**Larp6, La-related protein 6 in Mus musculus**

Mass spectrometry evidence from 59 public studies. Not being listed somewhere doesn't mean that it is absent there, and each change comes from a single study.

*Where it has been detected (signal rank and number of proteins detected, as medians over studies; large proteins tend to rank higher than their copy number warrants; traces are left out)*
* midbrain | #2400 of 5100 (1 study)
* hippocampal neurons | #3400 of 7300 (2 studies, 2800 to 4100)
* hippocampus | #3300 of 6600 (11 studies, middle half 3100 to 3600)
* cultured hippocampal neurons | #2800 of 4400 (1 study)
* brain | #3600 of 6700 (18 studies, middle half 3200 to 4000)
* cerebral cortex | #3600 of 6900 (6 studies, 3100 to 4100)
* thalamus | #4100 of 8800 (1 study)
* bone marrow-derived macrophages | #3500 of 6100 (1 study)
* striatum | #3700 of 7200 (4 studies, 2400 to 5500)
* spinal cord | #3800 of 6900 (1 study)
* corpus callosum | #3400 of 5100 (2 studies, 2900 to 3900)
* cortical neurons | #4400 of 8600 (1 study)
* prefrontal cortex | #3600 of 5700 (2 studies, 3300 to 4000)
* hypothalamus | #4100 of 6700 (4 studies, 3600 to 4400)
* cerebellum | #4000 of 6500 (4 studies, 3400 to 4800)
* retina | #4400 of 7500 (2 studies, 4100 to 4700)
* nucleus accumbens | #3800 of 5400 (1 study)
* primary neurons | #5200 of 9200 (1 study)
* kidney | #6800 of 11000 (1 study)
* liver | #7000 of 11000 (1 study)

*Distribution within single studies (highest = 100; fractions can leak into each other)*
* brain 100, kidney 28, liver 26

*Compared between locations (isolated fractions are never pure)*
* Mus musculus | cerebellum vs frontal cortex | 1.9x lower (n=8)
* Mus musculus | kidney vs brain | 3.6x lower (n=2)
* Mus musculus | liver vs brain | 3.9x lower (n=2)

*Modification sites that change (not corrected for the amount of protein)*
* S409 phosphorylation (Q8BN59): mouse 3T3-L1 adipocytes differentiated in culture | dexamethasone vs untreated, both insulin-stimulated | 3.3x lower (n=4)
* S447 and/or S451 phosphorylation (Q8BN59): mouse 3T3-L1 adipocytes differentiated in culture | dexamethasone vs untreated, both insulin-stimulated | 1.7x lower (n=4)
* S447 and/or S451 phosphorylation (Q8BN59): mouse 3T3-L1 adipocytes differentiated in culture | dexamethasone vs untreated, both unstimulated | 1.8x lower (n=4)
* S451 phosphorylation (Q8BN59): cultured hippocampal neurons from mouse embryos (DIV21) | high KCl (56 mM, 5 min) vs low KCl (5.6 mM, 5 min) | 1.5x lower (n=4)
* S56 phosphorylation (Q8BN59): cultured hippocampal neurons from mouse embryos (DIV21) | high KCl (56 mM, 5 min) vs low KCl (5.6 mM, 5 min) | 1.6x lower (n=4)
* T460 phosphorylation (Q8BN59): muscle bundles of mice | compound 258 (2 h) vs vehicle (2 h) | 2.7x lower (n=5)